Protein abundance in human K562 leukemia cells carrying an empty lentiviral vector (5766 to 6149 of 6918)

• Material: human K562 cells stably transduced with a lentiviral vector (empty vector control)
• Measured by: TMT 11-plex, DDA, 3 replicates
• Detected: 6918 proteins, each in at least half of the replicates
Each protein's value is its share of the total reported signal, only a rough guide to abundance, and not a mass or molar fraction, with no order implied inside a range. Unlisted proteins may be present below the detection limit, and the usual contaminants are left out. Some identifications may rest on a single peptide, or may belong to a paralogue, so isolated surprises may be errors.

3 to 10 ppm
• AKR1B1, Aldo-keto reductase family 1 member B1
• APAF1, Apoptotic protease-activating factor 1
• APLP2, Amyloid beta precursor like protein 2
• APPL2, DCC-interacting protein 13-beta
• ARHGEF18, Rho guanine nucleotide exchange factor 18
• ATP11A, Phospholipid-transporting ATPase IH
• BCKDHB, 2-oxoisovalerate dehydrogenase subunit beta, mitochondrial
• BCL2L2, Bcl-2-like protein 2
• BRIP1, Fanconi anemia group J protein
• CALCOCO1, Calcium-binding and coiled-coil domain-containing protein 1
• CDC42BPG, Serine/threonine-protein kinase MRCK gamma
• CEP152, Centrosomal protein of 152 kDa
• CFH, Complement factor H
• CHCHD6, MICOS complex subunit MIC25
• CLK1, Dual specificity protein kinase CLK1
• CMTM3, CKLF-like MARVEL transmembrane domain-containing protein 3
• COCH, Cochlin
• CRACR2A, EF-hand calcium-binding domain-containing protein 4B
• CRELD1, Protein disulfide isomerase CRELD1
• CTDNEP1, CTD nuclear envelope phosphatase 1
• DMAC1, Distal membrane-arm assembly complex protein 1
• DNAJB14, DnaJ homolog subfamily B member 14
• ELF2, ETS-related transcription factor Elf-2
• EPB41L1, Band 4.1-like protein 1
• FASTKD3, FAST kinase domain-containing protein 3, mitochondrial
• GDF15, Growth/differentiation factor 15
• GEMIN8, Gem-associated protein 8
• GNA12, Guanine nucleotide-binding protein subunit alpha-12
• GPANK1, G patch domain and ankyrin repeat-containing protein 1
• GPN2, GPN-loop GTPase 2
• HDAC8, Histone deacetylase 8
• HMGN5, High mobility group nucleosome-binding domain-containing protein 5
• HSF2, Heat shock factor protein 2
• ITGB5, Integrin beta-5
• JMJD4, 2-oxoglutarate and iron-dependent oxygenase JMJD4
• KHNYN, Protein KHNYN
• KMT5C, Histone-lysine N-methyltransferase KMT5C
• MAP2K5, Dual specificity mitogen-activated protein kinase kinase 5
• MAPK1IP1L, MAPK-interacting and spindle-stabilizing protein-like
• MBD1, Methyl-CpG-binding domain protein 1
• METTL9, Protein-L-histidine N-pros-methyltransferase
• MON1A, Vacuolar fusion protein MON1 homolog A
• MSRB2, Methionine-R-sulfoxide reductase B2, mitochondrial
• MTERF1, Transcription termination factor 1, mitochondrial
• MTG2, Mitochondrial ribosome-associated GTPase 2
• NCBP2AS2, Protein NCBP2AS2
• OSTM1, Osteopetrosis-associated transmembrane protein 1
• OTOL1, Otolin-1
• OVCA2, Esterase OVCA2
• PACC1, Proton-activated chloride channel
• PLCG2, 1-phosphatidylinositol 4,5-bisphosphate phosphodiesterase gamma-2
• PNMA8A, Paraneoplastic antigen-like protein 8A
• PPP3CB, Serine/threonine-protein phosphatase 2B catalytic subunit beta isoform
• PRG2, Bone marrow proteoglycan
• PSMC3IP, Homologous-pairing protein 2 homolog
• PTPRJ, Receptor-type tyrosine-protein phosphatase eta
• PTPRS, Receptor-type tyrosine-protein phosphatase S
• PXMP4, Peroxisomal membrane protein 4
• RAB5IF, GEL complex subunit OPTI
• RAPGEF2, Rap guanine nucleotide exchange factor 2
• RBCK1, RanBP-type and C3HC4-type zinc finger-containing protein 1
• RBL1, Retinoblastoma-like protein 1
• RBM18, Probable RNA-binding protein 18
• RBMX2, RNA-binding motif protein, X-linked 2
• RHCE, Blood group Rh(CE) polypeptide
• RPP25L, Ribonuclease P protein subunit p25-like protein
• SFXN5, Sideroflexin-5
• SKIC2, Superkiller complex protein 2
• SLC25A33, Solute carrier family 25 member 33
• SLC25A44, Solute carrier family 25 member 44
• SLC39A10, Zinc transporter ZIP10
• SLC4A1, Band 3 anion transport protein
• SLU7, Pre-mRNA-splicing factor SLU7
• SPATS2L, SPATS2-like protein
• SREBF2, Sterol regulatory element-binding protein 2
• SSNA1, Microtubule nucleation factor SSNA1
• SYNGR1, Synaptogyrin-1
• TARBP1, tRNA (guanosine(18)-2'-O)-methyltransferase TARBP1
• TCEANC2, Transcription elongation factor A N-terminal and central domain-containing protein 2
• TEDC1, Tubulin epsilon and delta complex protein 1
• THAP12, 52 kDa repressor of the inhibitor of the protein kinase
• THBS1, Thrombospondin-1
• TNFAIP8, Tumor necrosis factor alpha-induced protein 8
• TPST2, Protein-tyrosine sulfotransferase 2
• TRAF3IP1, TRAF3-interacting protein 1
• TRDMT1, tRNA (cytosine(38)-C(5))-methyltransferase
• TRMT61B, tRNA (adenine(58)-N(1))-methyltransferase, mitochondrial
• TSEN2, tRNA-splicing endonuclease subunit Sen2
• UBE2R2, Ubiquitin-conjugating enzyme E2 R2
• UQCC5, Ubiquinol-cytochrome c reductase complex assembly factor 5
• VMA12, Vacuolar ATPase assembly protein VMA12
• ZBTB45, Zinc finger and BTB domain-containing protein 45
• ZCCHC10, Zinc finger CCHC domain-containing protein 10
• ZFP62, Zinc finger protein 62 homolog
• ZNF143, Zinc finger protein 143
• ZNF672, Zinc finger protein 672

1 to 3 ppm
• ACTBL2, Beta-actin-like protein 2
• ACTR8, Actin-related protein 8
• ADGRE2, Adhesion G protein-coupled receptor E2
• ADSS1, Adenylosuccinate synthetase isozyme 1
• AGRN, Agrin
• ALG3, Dol-P-Man:Man(5)GlcNAc(2)-PP-Dol alpha-1,3-mannosyltransferase
• ALKBH2, DNA oxidative demethylase ALKBH2
• ANAPC13, Anaphase-promoting complex subunit 13
• AP5B1, AP-5 complex subunit beta-1
• APEX2, DNA-(apurinic or apyrimidinic site) endonuclease 2
• APOBEC3C, DNA dC->dU-editing enzyme APOBEC-3C
• APOBEC3F, DNA dC->dU-editing enzyme APOBEC-3F
• ARHGAP15, Rho GTPase-activating protein 15
• ARHGAP22, Rho GTPase-activating protein 22
• ARMC5, Armadillo repeat-containing protein 5
• B3GALT6, Beta-1,3-galactosyltransferase 6
• BAD, Bcl2-associated agonist of cell death
• BCORL1, BCL-6 corepressor-like protein 1
• BRCA1, Breast cancer type 1 susceptibility protein
• BRF2, Transcription factor IIIB 50 kDa subunit
• BTBD1, BTB/POZ domain-containing protein 1
• C15orf40, UPF0235 protein C15orf40
• C2CD2, C2 domain-containing protein 2
• C2orf69, Mitochondrial protein C2orf69
• C3orf38, Uncharacterized protein C3orf38
• CAMK1, Calcium/calmodulin-dependent protein kinase type 1
• CASP8AP2, CASP8-associated protein 2
• CBLL1, E3 ubiquitin-protein ligase Hakai
• CCDC117, Coiled-coil domain-containing protein 117
• CCDC14, Coiled-coil domain-containing protein 14
• CCDC77, Coiled-coil domain-containing protein 77
• CCDC8, Coiled-coil domain-containing protein 8
• CCHCR1, Coiled-coil alpha-helical rod protein 1
• CCT6B, T-complex protein 1 subunit zeta-2
• CDCP1, CUB domain-containing protein 1
• CDIN1, CDAN1-interacting nuclease 1
• CEP120, Centrosomal protein of 120 kDa
• CEP76, Centrosomal protein of 76 kDa
• CEP95, Centrosomal protein of 95 kDa
• CHMP4C, Charged multivesicular body protein 4c
• CLGN, Calmegin
• CLK4, Dual specificity protein kinase CLK4
• CNNM3, Metal transporter CNNM3
• COMTD1, Catechol O-methyltransferase domain-containing protein 1
• COX14, Cytochrome c oxidase assembly protein COX14
• COX6B1, Cytochrome c oxidase subunit 6B1
• CPAP, Centrosomal P4.1-associated protein
• CPEB4, Cytoplasmic polyadenylation element-binding protein 4
• CPED1, Cadherin-like and PC-esterase domain-containing protein 1
• CPNE2, Copine-2
• CPNE8, Copine-8
• CPQ, Carboxypeptidase Q
• CROT, Peroxisomal carnitine O-octanoyltransferase
• CRYAB, Alpha-crystallin B chain
• DCAF15, DDB1- and CUL4-associated factor 15
• DCAF4, DDB1- and CUL4-associated factor 4
• DENND5A, DENN domain-containing protein 5A
• DEPDC1B, DEP domain-containing protein 1B
• DESI2, Deubiquitinase DESI2
• DMAC2, Distal membrane-arm assembly complex protein 2
• DMTN, Dematin
• DNMBP, Dynamin-binding protein
• DOCK9, Dedicator of cytokinesis protein 9
• DTX2, Probable E3 ubiquitin-protein ligase DTX2
• EAPP, E2F-associated phosphoprotein
• EIF2AK1, Eukaryotic translation initiation factor 2-alpha kinase 1
• EME1, Structure-specific endonuclease subunit EME1
• ESCO1, N-acetyltransferase ESCO1
• FAM114A1, Protein NOXP20
• FAM83H, Protein FAM83H
• FAM98C, Protein FAM98C
• FBRS, Probable fibrosin-1
• FBXO9, F-box only protein 9
• FBXW11, F-box/WD repeat-containing protein 11
• FBXW9, F-box/WD repeat-containing protein 9
• FDX1, Adrenodoxin, mitochondrial
• FEZ2, Fasciculation and elongation protein zeta-2
• FHIP1B, FHF complex subunit HOOK-interacting protein 1B
• FKBP7, Peptidyl-prolyl cis-trans isomerase FKBP7
• FLYWCH1, FLYWCH-type zinc finger-containing protein 1
• FMNL3, Formin-like protein 3
• FNDC3B, Fibronectin type III domain-containing protein 3B
• FOXL2, Forkhead box protein L2
• FUT11, GDP-fucose protein O-fucosyltransferase 4
• G6PC3, Glucose-6-phosphatase 3
• GARRE1, Granule associated Rac and RHOG effector protein 1
• GBP2, Guanylate-binding protein 2
• GEMIN7, Gem-associated protein 7
• GGCX, Vitamin K-dependent gamma-carboxylase
• GLRX2, Glutaredoxin-2, mitochondrial
• GLRX5, Glutaredoxin-related protein 5, mitochondrial
• GLT8D1, Glycosyltransferase 8 domain-containing protein 1
• GOLGA1, Golgin subfamily A member 1
• GRN, Progranulin
• GRPEL2, GrpE protein homolog 2, mitochondrial
• H6PD, GDH/6PGL endoplasmic bifunctional protein
• HDAC5, Histone deacetylase 5
• HIGD2A, HIG1 domain family member 2A, mitochondrial
• HMGCR, 3-hydroxy-3-methylglutaryl-coenzyme A reductase
• HOOK2, Protein Hook homolog 2
• HPS3, BLOC-2 complex member HPS3
• HPS6, BLOC-2 complex member HPS6
• HSBP1, Heat shock factor-binding protein 1
• ID1, DNA-binding protein inhibitor ID-1
• IFI30, Gamma-interferon-inducible lysosomal thiol reductase
• IFT172, Intraflagellar transport protein 172 homolog
• IKZF1, DNA-binding protein Ikaros
• IMMP1L, Mitochondrial inner membrane protease subunit 1
• INPP4A, Inositol polyphosphate-4-phosphatase type I A
• INTS6L, Integrator complex subunit 6-like
• JAGN1, Protein jagunal homolog 1
• KBTBD8, Kelch repeat and BTB domain-containing protein 8
• KIFAP3, Kinesin-associated protein 3
• KLHDC8B, Kelch domain-containing protein 8B
• KLHL18, Kelch-like protein 18
• KLHL26, Kelch-like protein 26
• KLHL36, Kelch-like protein 36
• KMT5A, N-lysine methyltransferase KMT5A
• LGALS3, Galectin-3
• LIX1L, LIX1-like protein
• LMBRD2, G-protein coupled receptor-associated protein LMBRD2
• LPIN3, Phosphatidate phosphatase LPIN3
• LRIG2, Leucine-rich repeats and immunoglobulin-like domains protein 2
• LRRC42, Leucine-rich repeat-containing protein 42
• LRRC8E, Volume-regulated anion channel subunit LRRC8E
• MAD2L2, Mitotic spindle assembly checkpoint protein MAD2B
• MALSU1, Mitochondrial assembly of ribosomal large subunit protein 1
• MAN1A1, Mannosyl-oligosaccharide 1,2-alpha-mannosidase IA
• MARCHF6, E3 ubiquitin-protein ligase MARCHF6
• MAX, Protein max
• MEF2D, Myocyte-specific enhancer factor 2D
• METAP1D, Methionine aminopeptidase 1D, mitochondrial
• MICU3, Calcium uptake protein 3, mitochondrial
• MID1IP1, Mid1-interacting protein 1
• MLLT1, Protein ENL
• MLXIP, MLX-interacting protein
• MLYCD, Malonyl-CoA decarboxylase, mitochondrial
• MSANTD4, Myb/SANT-like DNA-binding domain-containing protein 4
• MTFMT, Methionyl-tRNA formyltransferase, mitochondrial
• MTG1, Mitochondrial ribosome-associated GTPase 1
• MUS81, Structure-specific endonuclease subunit MUS81
• MYLK3, Myosin light chain kinase 3
• MZT2A, Mitotic-spindle organizing protein 2A
• NCOA1, Nuclear receptor coactivator 1
• NDST1, Bifunctional heparan sulfate N-deacetylase/N-sulfotransferase 1
• NEFH, Neurofilament heavy polypeptide
• NFYA, Nuclear transcription factor Y subunit alpha
• NPAT, Protein NPAT
• NTHL1, Endonuclease III-like protein 1
• NUDT2, Bis(5'-nucleosyl)-tetraphosphatase [asymmetrical]
• NUFIP1, FMR1-interacting protein NUFIP1
• OSBPL11, Oxysterol-binding protein-related protein 11
• PABIR1, PPP2R1A-PPP2R2A-interacting phosphatase regulator 1
• PAFAH2, Platelet-activating factor acetylhydrolase 2, cytoplasmic
• PARP14, Protein mono-ADP-ribosyltransferase PARP14
• PCGF1, Polycomb group RING finger protein 1
• PCIF1, mRNA (2'-O-methyladenosine-N(6)-)-methyltransferase
• PDSS1, All trans-polyprenyl-diphosphate synthase PDSS1
• PDSS2, All trans-polyprenyl-diphosphate synthase PDSS2
• PEX10, Peroxisome biogenesis factor 10
• PGS1, CDP-diacylglycerol--glycerol-3-phosphate 3-phosphatidyltransferase, mitochondrial
• PHOX2B, Paired mesoderm homeobox protein 2B
• PI4K2B, Phosphatidylinositol 4-kinase type 2-beta
• PIK3CA, Phosphatidylinositol 4,5-bisphosphate 3-kinase catalytic subunit alpha isoform
• PKN3, Serine/threonine-protein kinase N3
• PLCB2, 1-phosphatidylinositol 4,5-bisphosphate phosphodiesterase beta-2
• PLPP6, Polyisoprenoid diphosphate/phosphate phosphohydrolase PLPP6
• PNMA1, Paraneoplastic antigen Ma1
• POC5, Centrosomal protein POC5
• POLR2M, DNA-directed RNA polymerase II subunit GRINL1A
• POLR3H, DNA-directed RNA polymerase III subunit RPC8
• POMGNT1, Protein O-linked-mannose beta-1,2-N-acetylglucosaminyltransferase 1
• PPIC, Peptidyl-prolyl cis-trans isomerase C
• PPP1R3D, Protein phosphatase 1 regulatory subunit 3D
• PRDM15, PR domain zinc finger protein 15
• PROKR1, Prokineticin receptor 1
• PROS1, Vitamin K-dependent protein S
• PRR14L, Protein PRR14L
• PSMB9, Proteasome subunit beta type-9
• RABAC1, Prenylated Rab acceptor protein 1
• RABEP2, Rab GTPase-binding effector protein 2
• RABL2A, Rab-like protein 2A
• RAD17, Cell cycle checkpoint protein RAD17
• RANBP10, Ran-binding protein 10
• RANGRF, Ran guanine nucleotide release factor
• RAP2C, Ras-related protein Rap-2c
• RASSF1, Ras association domain-containing protein 1
• RECQL4, ATP-dependent DNA helicase Q4
• REM1, GTP-binding protein REM 1
• RERE, Arginine-glutamic acid dipeptide repeats protein
• RFX5, DNA-binding protein RFX5
• RFXAP, Regulatory factor X-associated protein
• RHBDD2, Rhomboid domain-containing protein 2
• RING1, E3 ubiquitin-protein ligase RING1
• RINL, Ras and Rab interactor-like protein
• RIPK2, Receptor-interacting serine/threonine-protein kinase 2
• RNF149, E3 ubiquitin-protein ligase RNF149
• RNF170, E3 ubiquitin-protein ligase RNF170
• RNF41, E3 ubiquitin-protein ligase NRDP1
• RPS6KA5, Ribosomal protein S6 kinase alpha-5
• RSRC2, Arginine/serine-rich coiled-coil protein 2
• S100A1, Protein S100-A1
• SCAMP1, Secretory carrier-associated membrane protein 1
• SCLT1, Sodium channel and clathrin linker 1
• SDHAF2, Succinate dehydrogenase assembly factor 2, mitochondrial
• SECISBP2, Selenocysteine insertion sequence-binding protein 2
• SERGEF, Secretion-regulating guanine nucleotide exchange factor
• SIDT2, SID1 transmembrane family member 2
• SIK3, Serine/threonine-protein kinase SIK3
• SLC25A30, Kidney mitochondrial carrier protein 1
• SLC35A1, CMP-sialic acid transporter
• SLC35C1, GDP-fucose transporter 1
• SLC37A4, Glucose-6-phosphate exchanger SLC37A4
• SLC8B1, Mitochondrial sodium/calcium exchanger protein
• SLFN14, Protein SLFN14
• SNX13, Sorting nexin-13
• SNX24, Sorting nexin-24
• SNX29, Sorting nexin-29
• SPICE1, Spindle and centriole-associated protein 1
• SPINDOC, Spindlin interactor and repressor of chromatin-binding protein
• SPRTN, DNA-dependent metalloprotease SPRTN
• SQOR, Sulfide:quinone oxidoreductase, mitochondrial
• STARD10, START domain-containing protein 10
• STARD3, StAR-related lipid transfer protein 3
• STIM2, Stromal interaction molecule 2
• STK10, Serine/threonine-protein kinase 10
• STK17A, Serine/threonine-protein kinase 17A
• STK25, Serine/threonine-protein kinase 25
• STRIP2, Striatin-interacting protein 2
• SUPT20H, Transcription factor SPT20 homolog
• SUPT3H, Transcription initiation protein SPT3 homolog
• SURF2, Surfeit locus protein 2
• TAB2, TGF-beta-activated kinase 1 and MAP3K7-binding protein 2
• TAB3, TGF-beta-activated kinase 1 and MAP3K7-binding protein 3
• TADA2B, Transcriptional adapter 2-beta
• TAF12, Transcription initiation factor TFIID subunit 12
• TAGLN3, Transgelin-3
• TBKBP1, TANK-binding kinase 1-binding protein 1
• TCF25, Ribosome quality control complex subunit TCF25
• TCHP, Trichoplein keratin filament-binding protein
• TEX2, Testis-expressed protein 2
• THTPA, Thiamine-triphosphatase
• TMEM115, Transmembrane protein 115
• TMEM131, Transmembrane protein 131
• TMEM131L, Transmembrane protein 131-like
• TMEM135, Transmembrane protein 135
• TMEM160, Transmembrane protein 160
• TMEM167A, Protein kish-A
• TMEM168, Transmembrane protein 168
• TMEM186, Transmembrane protein 186
• TMEM50A, Transmembrane protein 50A
• TMUB2, Transmembrane and ubiquitin-like domain-containing protein 2
• TNKS, Poly [ADP-ribose] polymerase tankyrase-1
• TNRC6A, Trinucleotide repeat-containing gene 6A protein
• TP53I3, Quinone oxidoreductase PIG3
• TPCN1, Two pore channel protein 1
• TPRG1L, Tumor protein p63-regulated gene 1-like protein
• TRAM2, Translocating chain-associated membrane protein 2
• TRIM47, E3 ubiquitin-protein ligase TRIM47
• TRMT10A, tRNA methyltransferase 10 homolog A
• TRPT1, tRNA 2'-phosphotransferase 1
• TSSC4, U5 small nuclear ribonucleoprotein TSSC4
• TSSK4, Testis-specific serine/threonine-protein kinase 4
• TTC28, Tetratricopeptide repeat protein 28
• TTPAL, Alpha-tocopherol transfer protein-like
• TUBGCP6, Gamma-tubulin complex component 6
• TXNDC15, Thioredoxin domain-containing protein 15
• UEVLD, Ubiquitin-conjugating enzyme E2 variant 3
• UNG, Uracil-DNA glycosylase
• UQCC3, Ubiquinol-cytochrome-c reductase complex assembly factor 3
• USF1, Upstream stimulatory factor 1
• VHL, von Hippel-Lindau disease tumor suppressor
• VKORC1, Vitamin K epoxide reductase complex subunit 1
• VPS72, Vacuolar protein sorting-associated protein 72 homolog
• WDR47, WD repeat-containing protein 47
• WRAP73, WD repeat-containing protein WRAP73
• WWC2, Protein WWC2
• XRCC2, DNA repair protein XRCC2
• ZBTB40, Zinc finger and BTB domain-containing protein 40
• ZCCHC7, Zinc finger CCHC domain-containing protein 7
• ZFTRAF1, Zinc finger TRAF-type-containing protein 1
• ZFYVE26, Zinc finger FYVE domain-containing protein 26
• ZMYND11, Zinc finger MYND domain-containing protein 11
• ZNF254, Zinc finger protein 254
• ZNF292, Zinc finger protein 292
• ZNF579, Zinc finger protein 579
• ZNF691, Zinc finger protein 691
• ZRANB3, DNA annealing helicase and endonuclease ZRANB3